## Dihydroxyphenylalanine

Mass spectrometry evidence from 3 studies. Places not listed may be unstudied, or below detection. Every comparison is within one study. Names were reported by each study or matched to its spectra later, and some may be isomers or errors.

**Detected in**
• blood plasma (Homo sapiens) [1 study]
• cecum (Rattus norvegicus) [1 study]
• blood serum (Rattus norvegicus) [1 study]

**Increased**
• day 1 vs day 7 after birth — liver of C57BL/6 mice — 3.9x (n=3)

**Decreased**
• day 28 vs day 7 after birth — liver of C57BL/6 mice — 7.7x (n=5)